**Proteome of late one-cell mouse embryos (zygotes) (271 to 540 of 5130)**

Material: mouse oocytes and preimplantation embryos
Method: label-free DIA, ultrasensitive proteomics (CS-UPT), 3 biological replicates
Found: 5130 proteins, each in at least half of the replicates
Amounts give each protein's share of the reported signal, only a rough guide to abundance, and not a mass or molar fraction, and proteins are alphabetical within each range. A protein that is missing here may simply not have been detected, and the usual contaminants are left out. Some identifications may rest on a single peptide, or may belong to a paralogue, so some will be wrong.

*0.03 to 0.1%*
Abhd12
Aco1
Aco2
Acot8
Actn1
Adk
Adrm1
Ahsa1
Akap12
Aldh4a1
Anxa6
Ap1b1
Apoo
Arcn1
Astl
Atad1
Atg16l1
Atp1a1
Atp5f1c
Atp5if1
Atp6v0d1
Atp6v1a
Atp6v1e1
Bola2
Btf3l4
Canx
Capza1
Capzb
Carhsp1
Cbr1
Ccdc6
Cct4
Cdk1
Cdo1
Cdv3
Cep162
Cept1
Cfl2
Cgn
Chchd3
Chdh
Cit
Cmpk1
Cops4
Cops7a
Cops8
Coro1c
Cox6c
Cpt2
Cse1l
Ctps1
Cul4b
Cyb5r3
Cycs
Daglb
Dcaf8
Ddi2
Ddt
Ddx1
Diaph1
Dlat
Dnaaf5
Dnaja4
Dppa3
Dstn
Dync1h1
Ecpas
Ecsit
Edc4
Eea1
Eef1b
Eif2s1
Eif2s3y
Eif3a
Eif4a2
Eif4e3
Eif6
Elmod2
Eprs1
Erp29
Etfb
Fabp5
Fau
Fbxw15
Fkbp2
Fkbp4
Flnb
Gbe1
Gdf9
Get3
Gps1
H2ac4/H2ac6/H2ac7/…
Hadha
Hnrnpa2b1
Hnrnpk
Hspa2
Huwe1
Iars1
Idh1
Igbp1
Igf2bp2
Jpt2
Kdm2b
Khdc1a/Khdc1c
Lancl1
Mapk3
Mat2b
Me2
Mecr
Mphosph10
Mthfd1
Myh10
Ndufa4
Nexn
Niban1
Nup85
Obsl1
Pabpc1
Pafah1b1
Pank2
Pc
Pcbp2
Pdha1
Pdhb
Pdxdc1
Pdxp
Pgam5
Pik3r1
Pitrm1
Plac8
Ppib
Ppp2r1b
Prodh
Psma1
Psma6
Psma7
Psmc1
Ptbp2
Qars1
Qdpr
Rab21
Rab27b
Rab3gap2
Rab5c
Rac1
Racgap1
Ranbp1
Rars1
Rbx1
Rfpl4a
Rnf114
Rnf123
Rnf185
Rpl12
Rpl14
Rpl15
Rpl18
Rpl19
Rpl22
Rpl23a
Rpl27a
Rpl29
Rpl3
Rpl31
Rpl35a
Rpl4
Rpl7
Rpl8
Rpn1
Rps11
Rps16
Rps18
Rps19
Rps23
Rps4x
Rps5
Rps6
Rps9
Rpsa
Rtcb
Ruvbl2
Scfd1
Sdhb
Sec22b
Sec23a
Sec31a
Sel1l
Slc3a2
Spry4
Srrm2
Srsf3
Stoml2
Strn
Stx17
Syt5
Tbca
Tcl1b2
Tmed10
Tmed9
Tmem14c
Tpd52l2
Tpt1
Trim28
Tuba3a
Txndc5
Txnl1
Txnrd1
Uba2
Ube2g1
Ube2i
Ube2v1
Ube2v2
Ubr4
Uchl3
Upf1
Uqcrc1
Uqcrc2
Uqcrfs1
Usp15
Usp19
Usp5
Usp9x
Vac14
Vamp7
Vbp1
Vdac2
Vdac3
Vma22
Vps4a
Vta1
Ywhah
Zar1

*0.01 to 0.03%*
Afdn
Aldh6a1
Anp32a
Atp2a2
Cdk5
Dnaja1
Fam162a
Gys1
Hspa4l
Igf2bp3
Lrrc59
Mapk1
Myh11
Naalad2
Nln
Nopchap1
Nup93
Ovgp1
Pa2g4
Pcbd1
Pdcd2l
Pdzk1
Plxnb2
Ppm1b
Ppp1r7
Psmc2
Rab3d
Rack1
Rpap1
Rpl11
Rps7
Slc25a1
Snx3
Trafd1
Trappc3
Tubb1
Usp7
Wdr82